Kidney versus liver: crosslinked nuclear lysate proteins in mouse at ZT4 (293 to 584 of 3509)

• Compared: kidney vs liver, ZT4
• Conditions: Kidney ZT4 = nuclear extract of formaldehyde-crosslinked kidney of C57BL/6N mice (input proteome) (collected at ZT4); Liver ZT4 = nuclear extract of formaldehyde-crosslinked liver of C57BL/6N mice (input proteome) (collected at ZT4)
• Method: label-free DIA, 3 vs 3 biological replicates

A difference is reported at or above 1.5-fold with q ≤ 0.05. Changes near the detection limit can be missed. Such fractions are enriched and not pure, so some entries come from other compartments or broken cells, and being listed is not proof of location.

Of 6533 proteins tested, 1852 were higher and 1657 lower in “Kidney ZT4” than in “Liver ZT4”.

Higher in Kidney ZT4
• Epb41l1, Band 4.1-like protein 1; 11×
• Atp1b1, Sodium/potassium-transporting ATPase subunit beta-1; 11×
• Tpm2, Tropomyosin beta chain; 11×
• Gm2a, Ganglioside GM2 activator; 11×
• Nat8f3, N-acetyltransferase family 8 member 3; 11×
• Fhl1, Four and a half LIM domains protein 1; 10×
• Gsta5, Glutathione S-transferase; 10×
• Mmrn2, Multimerin-2; 10×
• Entpd1, Ectonucleoside triphosphate diphosphohydrolase 1; 10×
• Cavin3, Caveolae-associated protein 3; 9.9×
• Atp6v1h, V-type proton ATPase subunit H; 9.8×
• Ighg2b, Immunoglobulin heavy constant gamma 2B; 9.7×
• Neu1, Sialidase-1; 9.6×
• Usp2, Ubiquitin carboxyl-terminal hydrolase 2; 9.6×
• S100a11, Protein S100-A11; 9.4×
• Hnf1b, Hepatocyte nuclear factor 1-beta; 9.4×
• Slc4a4, Electrogenic sodium bicarbonate cotransporter 1; 9.4×
• Clic1, Chloride intracellular channel protein 1; 9.2×
• Ca5b, Carbonic anhydrase 5B, mitochondrial; 9.1×
• Lamb1, Laminin subunit beta-1; 9.1×
• Cda, Cytidine deaminase; 9×
• Hykk, Hydroxylysine kinase; 8.9×
• Dcn, Decorin; 8.8×
• Bid, BH3-interacting domain death agonist; 8.7×
• Lama5, Laminin subunit alpha-5; 8.4×
• Plvap, Plasmalemma vesicle-associated protein; 8.4×
• Klc3, Kinesin light chain 3; 8.3×
• Apoa4, Apolipoprotein A-IV; 8.3×
• Arhgap27, Rho GTPase-activating protein 27; 8.3×
• Stx7, Syntaxin-7; 8.3×
• Aldoa, Fructose-bisphosphate aldolase A; 8.2×
• Pip4k2c, Phosphatidylinositol 5-phosphate 4-kinase type-2 gamma; 8.2×
• Renbp, N-acylglucosamine 2-epimerase; 8.2×
• Acot9, Acyl-coenzyme A thioesterase 9, mitochondrial; 8.2×
• Rab3ip, Rab-3A-interacting protein; 8.2×
• Actn2, Alpha-actinin-2; 8.2×
• Mpp1, 55 kDa erythrocyte membrane protein; 8.1×
• Gmpr, GMP reductase 1; 8.1×
• Akr1b1, Aldo-keto reductase family 1 member B1; 8.1×
• Slc25a4, ADP/ATP translocase 1; 8×
• Icam2, Intercellular adhesion molecule 2; 8×
• Igfbp7, Insulin-like growth factor-binding protein 7; 7.9×
• Enpp6, Glycerophosphocholine cholinephosphodiesterase ENPP6; 7.9×
• Stk39, STE20/SPS1-related proline-alanine-rich protein kinase; 7.8×
• Dynlt1, Dynein light chain Tctex-type 1; 7.8×
• Lgals1, Galectin-1; 7.8×
• Anks4b, Ankyrin repeat and SAM domain-containing protein 4B; 7.8×
• Tagln2, Transgelin-2; 7.8×
• Cnn2, Calponin-2; 7.8×
• Cotl1, Coactosin-like protein; 7.7×
• Acox3, Peroxisomal acyl-coenzyme A oxidase 3; 7.6×
• Nipsnap2, Protein NipSnap homolog 2; 7.6×
• Sypl1, Synaptophysin-like protein 1; 7.5×
• Pard3b, Partitioning defective 3 homolog B; 7.5×
• Pfkp, ATP-dependent 6-phosphofructokinase, platelet type; 7.4×
• Chchd6, MICOS complex subunit Mic25; 7.4×
• 0610009B22Rik, RIKEN cDNA 0610009B22 gene; 7.4×
• Abracl, Costars family protein ABRACL; 7.4×
• Psap, Prosaposin; 7.4×
• Klc2, Kinesin light chain 2; 7.3×
• Ptprk, Receptor-type tyrosine-protein phosphatase kappa; 7.3×
• Npl, N-acetylneuraminate lyase; 7.2×
• Fam20b, Glycosaminoglycan xylosylkinase; 7.2×
• Hk1, Hexokinase-1; 7.2×
• Ak4, Adenylate kinase 4, mitochondrial; 7.2×
• Rab3il1, Guanine nucleotide exchange factor for Rab-3A; 7.2×
• Fut8, Alpha-(1,6)-fucosyltransferase; 7.2×
• Sult1d1, Sulfotransferase 1 family member D1; 7.2×
• Csrp1, Cysteine and glycine-rich protein 1; 7.2×
• Ddah2, Putative hydrolase DDAH2; 7.1×
• Gstm5, Glutathione S-transferase Mu 5; 7×
• Akr1a1, Aldo-keto reductase family 1 member A1; 6.9×
• Keg1, Glycine N-acyltransferase-like protein Keg1; 6.9×

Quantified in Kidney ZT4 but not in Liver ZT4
• Kl, Klotho; 3/3 replicates
• Ca12, Carbonic anhydrase 12; 3/3 replicates
• Mcpt4, Mast cell protease 4; 3/3 replicates
• Akr1b10, Aldo-keto reductase family 1, member B10 (aldose reductase); 3/3 replicates
• Baiap2l2, BAR/IMD domain-containing adapter protein 2-like 2; 3/3 replicates
• Sh3gl2, Endophilin-A1; 3/3 replicates
• Guca2b, Guanylate cyclase activator 2B; 3/3 replicates
• Pdlim3, PDZ and LIM domain protein 3; 3/3 replicates
• Tmem119, Transmembrane protein 119; 3/3 replicates
• Smoc2, SPARC-related modular calcium-binding protein 2; 3/3 replicates
• Dync2i1, Cytoplasmic dynein 2 intermediate chain 1; 3/3 replicates
• Lmcd1, LIM and cysteine-rich domains protein 1; 3/3 replicates
• Spink1, Serine protease inhibitor Kazal-type 1; 3/3 replicates
• Ighg1, Ig gamma-1 chain C region secreted form; 3/3 replicates
• Arg2, Arginase-2, mitochondrial; 3/3 replicates
• Galnt11, Polypeptide N-acetylgalactosaminyltransferase 11; 3/3 replicates
• Epcam, Epithelial cell adhesion molecule; 3/3 replicates
• Cdh6, Cadherin-6; 3/3 replicates
• Vwa1, von Willebrand factor A domain-containing protein 1; 3/3 replicates
• Cadm4, Cell adhesion molecule 4; 3/3 replicates
• Plekhb2, Pleckstrin homology domain-containing family B member 2; 3/3 replicates
• Ppm1h, Protein phosphatase 1H; 3/3 replicates
• Adgrg1, Adhesion G-protein coupled receptor G1; 3/3 replicates
• Sh3bgrl2, SH3 domain-binding glutamic acid-rich-like protein 2; 3/3 replicates
• Saa2, Serum amyloid A-2 protein; 3/3 replicates
• Sbspon, Somatomedin-B and thrombospondin type-1 domain-containing protein; 3/3 replicates
• Dpt, Dermatopontin; 3/3 replicates
• Enpp3, Ectonucleotide pyrophosphatase/phosphodiesterase family member 3; 3/3 replicates
• Rab11fip4, Rab11 family-interacting protein 4; 3/3 replicates
• Pax2, Paired box protein Pax-2; 3/3 replicates
• Ccdc198, Factor associated with metabolism and energy; 3/3 replicates
• Ncoa7, Nuclear receptor coactivator 7; 3/3 replicates
• Aqp2, Aquaporin-2; 3/3 replicates
• Bst1, ADP-ribosyl cyclase/cyclic ADP-ribose hydrolase 2; 3/3 replicates
• Nhsl2, NHS-like protein 2; 3/3 replicates
• Fmod, Fibromodulin; 3/3 replicates
• Gpc1, Glypican-1; 3/3 replicates
• Glod5, Glyoxalase domain-containing protein 5; 3/3 replicates
• Dctn5, Dynactin subunit 5; 3/3 replicates
• Plau, Urokinase-type plasminogen activator; 3/3 replicates
• Fut9, 4-galactosyl-N-acetylglucosaminide 3-alpha-L-fucosyltransferase 9; 3/3 replicates
• Htra1, Serine protease HTRA1; 3/3 replicates
• Golm2, Protein GOLM2; 3/3 replicates
• Cpa3, Mast cell carboxypeptidase A; 3/3 replicates
• Palm3, Paralemmin-3; 3/3 replicates
• Treh, Trehalase; 3/3 replicates
• Ca15, Carbonic anhydrase 15; 3/3 replicates
• Mfap2, Microfibrillar-associated protein 2; 3/3 replicates
• Aebp1, Adipocyte enhancer-binding protein 1; 3/3 replicates
• Chgb, Secretogranin-1; 3/3 replicates
• Anxa9, Annexin A9; 3/3 replicates
• Tesc, Calcineurin B homologous protein 3; 3/3 replicates
• Eva1b, Protein eva-1 homolog B; 3/3 replicates
• Ppp1r1b, Protein phosphatase 1 regulatory subunit 1B; 3/3 replicates
• Adissp, Adipose-secreted signaling protein; 3/3 replicates
• Sfn, 14-3-3 protein sigma; 3/3 replicates
• Papln, Papilin; 3/3 replicates
• Nphs2, Podocin; 3/3 replicates
• Cd34, Hematopoietic progenitor cell antigen CD34; 3/3 replicates
• Arl13b, ADP-ribosylation factor-like protein 13B; 3/3 replicates
• Ubl3, Ubiquitin-like protein 3; 3/3 replicates
• Misp3, MISP family member 3; 3/3 replicates
• Mpz, Myelin protein P0; 3/3 replicates
• H2bc21, Histone H2B type 2-E; 3/3 replicates
• Nol3, Nucleolar protein 3; 3/3 replicates
• Plin4, Perilipin-4; 3/3 replicates
• Ift46, Intraflagellar transport protein 46 homolog; 3/3 replicates
• Ldb3, LIM domain-binding protein 3; 3/3 replicates
• Atp6v0d2, V-type proton ATPase subunit d 2; 3/3 replicates
• Mras, Ras-related protein M-Ras; 3/3 replicates
• Cma1, Chymase; 3/3 replicates
• Mgl2, Macrophage galactose N-acetyl-galactosamine specific lectin 2; 3/3 replicates
• B9d1, B9 domain-containing protein 1; 3/3 replicates

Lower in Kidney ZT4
• Acsf2, Medium-chain acyl-CoA ligase ACSF2, mitochondrial; 14×
• Krt8, Keratin, type II cytoskeletal 8; 14×
• Dtx3l, E3 ubiquitin-protein ligase DTX3L; 14×
• Sdc1, Syndecan-1; 13×
• Prox1, Prospero homeobox protein 1; 13×
• Dsg2, Desmoglein-2; 13×
• Apoa5, Apolipoprotein A-V; 13×
• Fads2, Acyl-CoA 6-desaturase; 12×
• Aldh1a7, Aldehyde dehydrogenase, cytosolic 1; 12×
• Rdh11, Retinol dehydrogenase 11; 12×
• Hsd11b1, 11-beta-hydroxysteroid dehydrogenase 1; 11×
• Pfkfb1, 6-phosphofructo-2-kinase/fructose-2,6-bisphosphatase 1; 11×
• Gpt2, Alanine aminotransferase 2; 11×
• Ftcd, Formimidoyltransferase-cyclodeaminase; 11×
• Ca3, Carbonic anhydrase 3; 11×
• Adh1, Alcohol dehydrogenase 1; 11×
• Atp11c, Phospholipid-transporting ATPase 11C; 11×
• Cyp2a5, Cytochrome P450 2A5; 11×
• Ahcy, Adenosylhomocysteinase; 11×
• Gsta3, Glutathione S-transferase A3; 11×
• Ebp, 3-beta-hydroxysteroid-Delta(8),Delta(7)-isomerase; 11×
• Myh3, Myosin-3; 10×
• Cyp4f13, Cytochrome P450 CYP4F13; 10×
• Abcc6, ATP-binding cassette sub-family C member 6; 10×
• Ca8, Carbonic anhydrase-related protein; 10×
• Cd47, Leukocyte surface antigen CD47; 9.9×
• Krt18, Keratin, type I cytoskeletal 18; 9.6×
• Hspb8, Heat shock protein beta-8; 9.4×
• Akr1d1, Aldo-keto reductase family 1 member D1; 9.4×
• Ndrg2, Protein NDRG2; 9.3×
• Aadac, Arylacetamide deacetylase; 9.3×
• Pigr, Polymeric immunoglobulin receptor; 9.3×
• Gbe1, 1,4-alpha-glucan-branching enzyme; 9.1×
• Parp9, Protein mono-ADP-ribosyltransferase PARP9; 9.1×
• Reep6, Receptor expression-enhancing protein 6; 9×
• Acaa1b, 3-ketoacyl-CoA thiolase B, peroxisomal; 9×
• Dsp, Desmoplakin; 9×
• Naaladl2, N-acetylated alpha-linked acidic dipeptidase-like 2; 8.8×
• Sqle, Squalene monooxygenase; 8.8×
• Gpam, Glycerol-3-phosphate acyltransferase 1, mitochondrial; 8.8×
• Upb1, Beta-ureidopropionase; 8.6×
• Hacl1, 2-hydroxyacyl-CoA lyase 1; 8.5×
• Slc25a22, Mitochondrial glutamate carrier 1; 8.5×
• Stbd1, Starch-binding domain-containing protein 1; 8.4×
• Cept1, Choline/ethanolaminephosphotransferase 1; 8.4×
• Hbp1, HMG box-containing protein 1; 8.3×
• Glul, Glutamine synthetase; 8.2×
• Dhrs7, Dehydrogenase/reductase SDR family member 7; 8.1×
• Vkorc1, Vitamin K epoxide reductase complex subunit 1; 8×
• Prodh2, Hydroxyproline dehydrogenase; 7.9×
• Pon3, Serum paraoxonase/lactonase 3; 7.8×
• Nnmt, Nicotinamide N-methyltransferase; 7.7×
• Pmvk, Phosphomevalonate kinase; 7.7×
• Cyp2a4, Cytochrome P450 2A4; 7.6×
• Igtp, Immunity-related GTPase family M protein 3; 7.6×
• Mogs, Mannosyl-oligosaccharide glucosidase; 7.6×
• Iqgap2, Ras GTPase-activating-like protein IQGAP2; 7.4×
• Phkg2, Phosphorylase b kinase gamma catalytic chain, liver/testis isoform; 7.4×
• Cyp2c69, Cytochrome P450, family 2, subfamily c, polypeptide 69; 7.2×
• Fasn, Fatty acid synthase; 7.1×
• Sec61a2, Protein transport protein Sec61 subunit alpha isoform 2; 7.1×
• Nudt7, Peroxisomal coenzyme A diphosphatase NUDT7; 7×
• Dhx35, RNA helicase; 7×
• Prph, Peripherin; 7×
• Scd1, Acyl-CoA desaturase 1; 7×
• Cdo1, Cysteine dioxygenase type 1; 6.9×
• Mat2a, S-adenosylmethionine synthase isoform type-2; 6.9×
• Inf2, Inverted formin-2; 6.9×
• Prdx4, Peroxiredoxin-4; 6.8×
• Lrp1, Prolow-density lipoprotein receptor-related protein 1; 6.8×
• Dhcr24, Delta(24)-sterol reductase; 6.7×
• Acsl6, Long-chain-fatty-acid--CoA ligase 6; 6.7×
• Pgrmc1, Membrane-associated progesterone receptor component 1; 6.7×

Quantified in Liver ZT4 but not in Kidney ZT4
• Agmo, Alkylglycerol monooxygenase; 3/3 replicates
• Tat, Tyrosine aminotransferase; 3/3 replicates
• Bche, Cholinesterase; 3/3 replicates
• Cyp3a41a, Cytochrome P450 3A41; 3/3 replicates
• Q9CYS6, Uncharacterized protein C2orf72 homolog; 3/3 replicates
• Myl2, Myosin regulatory light chain 2, ventricular/cardiac muscle isoform; 3/3 replicates
• Lcp2, Lymphocyte cytosolic protein 2; 3/3 replicates
• Abca1, Phospholipid-transporting ATPase ABCA1; 3/3 replicates
• Vsig4, V-set and immunoglobulin domain containing 4; 3/3 replicates
• Zfp825, Zinc finger protein 825; 3/3 replicates
• Tmem254, Transmembrane protein 254; 3/3 replicates
• Cyp3a25, Cytochrome P450 3A25; 3/3 replicates
• Tnnt2, Troponin T, cardiac muscle; 3/3 replicates
• Gltpd2, Glycolipid transfer protein domain-containing protein 2; 3/3 replicates
• Selenbp2, Selenium-binding protein 2; 3/3 replicates
• Rnf10, E3 ubiquitin-protein ligase RNF10; 3/3 replicates
• St6gal1, Beta-galactoside alpha-2,6-sialyltransferase 1; 3/3 replicates
• Mlkl, Mixed lineage kinase domain-like protein; 3/3 replicates
• St3gal1, CMP-N-acetylneuraminate-beta-galactosamide-alpha-2,3-sialyltransferase 1; 3/3 replicates
• Tap1, Antigen peptide transporter 1; 3/3 replicates
• Fyn, Tyrosine-protein kinase Fyn; 3/3 replicates
• Trim41, E3 ubiquitin-protein ligase TRIM41; 3/3 replicates
• Srebf1, Sterol regulatory element-binding protein 1; 3/3 replicates
• Ctnna2, Catenin alpha-2; 3/3 replicates
• Rab3d, Ras-related protein Rab-3D; 3/3 replicates
• Onecut1, Hepatocyte nuclear factor 6; 3/3 replicates
• Arhgef26, Rho guanine nucleotide exchange factor (GEF) 26; 3/3 replicates
• Fads6, Fatty acid desaturase 6; 3/3 replicates
• Retreg3, Reticulophagy regulator 3; 3/3 replicates
• Fgd6, FYVE, RhoGEF and PH domain-containing protein 6; 3/3 replicates
• Zbp1, Z-DNA-binding protein 1; 3/3 replicates
• Hpse, Heparanase; 3/3 replicates
• Fyb2, FYN-binding protein 2; 3/3 replicates
• St3gal5, Lactosylceramide alpha-2,3-sialyltransferase; 3/3 replicates
• Zfpm1, Zinc finger protein ZFPM1; 3/3 replicates
• Psmb9, Proteasome subunit beta type-9; 3/3 replicates
• Psd3, PH and SEC7 domain-containing protein 3; 3/3 replicates
• Dis3l, DIS3-like exonuclease 1; 3/3 replicates
• Cyp3a16, Cytochrome P450 3A16; 3/3 replicates
• Cybb, NADPH oxidase 2; 3/3 replicates
• Fgd2, FYVE, RhoGEF and PH domain-containing protein 2; 3/3 replicates
• Pan2, PAN2-PAN3 deadenylation complex catalytic subunit Pan2; 3/3 replicates
• Pxdc1, PX domain-containing protein 1; 3/3 replicates
• Utp20, Small subunit processome component 20 homolog; 3/3 replicates
• Phlda1, Pleckstrin homology-like domain family A member 1; 3/3 replicates
• Wdr3, WD repeat-containing protein 3; 3/3 replicates
• Arrb2, Beta-arrestin-2; 3/3 replicates
• Apol7a, Apolipoprotein L 7a; 3/3 replicates
• Rnf141, RING finger protein 141; 3/3 replicates
• Urb2, URB2 ribosome biogenesis 2 homolog (S. cerevisiae); 3/3 replicates
• B4galnt1, Beta-1,4 N-acetylgalactosaminyltransferase 1; 3/3 replicates
• Chst13, Carbohydrate sulfotransferase; 3/3 replicates
• Npc1, NPC intracellular cholesterol transporter 1; 3/3 replicates
• Ulk1, Serine/threonine-protein kinase ULK1; 3/3 replicates
• Ero1b, ERO1-like protein beta; 3/3 replicates
• Dnmbp, Dynamin-binding protein; 3/3 replicates
• Arhgef37, Rho guanine nucleotide exchange factor 37; 3/3 replicates
• Adcy9, Adenylate cyclase type 9; 3/3 replicates
• St7, Suppressor of tumorigenicity 7 protein; 3/3 replicates
• N4bp2, NEDD4 binding protein 2; 3/3 replicates
• Bhlhe40, Class E basic helix-loop-helix protein 40; 3/3 replicates
• Kcnn2, Small conductance calcium-activated potassium channel protein 2; 3/3 replicates
• Nr1h3, Oxysterols receptor LXR-alpha; 3/3 replicates
• Dgat2, Diacylglycerol O-acyltransferase 2; 3/3 replicates
• Whamm, WASP homolog-associated protein with actin, membranes and microtubules; 3/3 replicates
• Garem1, GRB2-associated and regulator of MAPK protein; 3/3 replicates
• Dqx1, ATP-dependent RNA helicase homolog DQX1; 3/3 replicates
• Zcchc24, Zinc finger CCHC domain-containing protein 24; 3/3 replicates
• Marchf6, E3 ubiquitin-protein ligase MARCHF6; 3/3 replicates
• Tubgcp4, Gamma-tubulin complex component 4; 3/3 replicates
• Osgepl1, tRNA N6-adenosine threonylcarbamoyltransferase, mitochondrial; 3/3 replicates
• Ikzf4, Zinc finger protein Eos; 3/3 replicates
• Cyp26a1, Cytochrome P450 26A1; 3/3 replicates